Lhfpl2 (LHFPL tetraspan subfamily member 2 protein) in Mus musculus [Q8BGA2]

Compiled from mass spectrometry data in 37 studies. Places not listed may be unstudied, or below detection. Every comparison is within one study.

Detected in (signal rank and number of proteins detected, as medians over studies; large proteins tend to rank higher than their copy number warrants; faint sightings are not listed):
* late 2-cell embryo | #1400 of 5200 (2 studies, 1200 to 1600)
* late 1-cell embryo | #1800 of 5200 (2 studies)
* N9 microglia | #2400 of 6300 (1 study)
* dorsal root ganglion | #2800 of 7900 (3 studies, 2400 to 4500)
* gonadal white adipocytes | #3200 of 7600 (1 study)
* cancer-associated fibroblasts | #2800 of 5500 (1 study)
* NIH-3T3 cells | #3200 of 6800 (1 study)
* IMG microglial cells | #3700 of 7700 (2 studies, 3100 to 4200)
* retina | #3700 of 7500 (2 studies, 3700 to 3800)
* spinal cord macrophages | #4000 of 8400 (1 study)
* microglia | #4200 of 7400 (1 study)
* immortalized bone marrow-derived macrophages | #3900 of 6300 (1 study)
* intestinal epithelial cells | #4300 of 7300 (1 study)
* subcutaneous adipose tissue | #4800 of 8700 (1 study)
* epididymal white adipose tissue | #4000 of 5900 (2 studies, 3000 to 4900)
* hematopoietic progenitor cells | #4200 of 6600 (1 study)
* primary neurons | #5000 of 9200 (1 study)
* cortical astrocytes | #4400 of 6500 (1 study)
* visceral adipose tissue | #5100 of 8700 (1 study)
* gonadal adipose tissue | #4400 of 6400 (1 study)
* embryonic fibroblasts | #4900 of 7600 (2 studies, 3900 to 5900)
* brain | #5500 of 8000 (4 studies, 5200 to 6600)

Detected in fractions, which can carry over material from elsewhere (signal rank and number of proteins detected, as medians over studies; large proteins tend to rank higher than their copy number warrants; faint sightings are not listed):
* brain microvessels, microvascular fragments | #2300 of 9100 (1 study)

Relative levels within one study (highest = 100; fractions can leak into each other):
* late 2-cell embryo 100, MII oocytes 99, 4-cell embryo 93, 8-cell embryo 83, down to blastocyst 48
* dorsal root ganglion 100, dorsal spinal cord 69, sciatic nerve 68

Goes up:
* membrane fraction of bone marrow cells from INR leukemic mice cultured ex vivo; methyl beta-cyclodextrin (24 h) vs vehicle: 2.2x (n=3)
* inguinal white adipose tissue of adult male C57BL/6J mice; high-fat diet-induced obesity vs chow-fed control: quantified only in high-fat diet (n=5)
* Lin-negative leukemia stem cells sorted from spleens of leukemic mice; Slc6a6 (TauT) knockout vs wild type: 1.6x (n=5)
* oocytes isolated from mouse ovaries; postnatal day 5 vs day 2: 2.7x (n=6)
* oocytes isolated from mouse ovaries; postnatal day 10 vs day 5: 2.4x (n=6)
* oocytes isolated from mouse ovaries; postnatal day 15 vs day 10: 3.8x (n=6)
* sciatic nerve of C57BL/6J mice; 14-week-old vs 4-week-old females: 1.6x (n=3)

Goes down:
* medium conditioned for 24 h by gonadal white adipose tissue adipocytes from high-fat-diet-fed mice; medium from Atg7 knockout adipocytes vs medium from wild type adipocytes, both on high-fat diet: 2.2x (n=4)
* intestinal epithelial cells isolated from the colon of mice; wild-type Citrobacter rodentium infection vs uninfected: 1.5x (n=2)
* isolated glomeruli of mice; anti-THSD7A IgG vs control IgG, in wild-type mice: 1.7x (n=7)

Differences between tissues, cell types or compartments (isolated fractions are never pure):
* Mus musculus; cranial vs spinal motor neurons, both untreated at 0 h: 1.8x lower (n=2)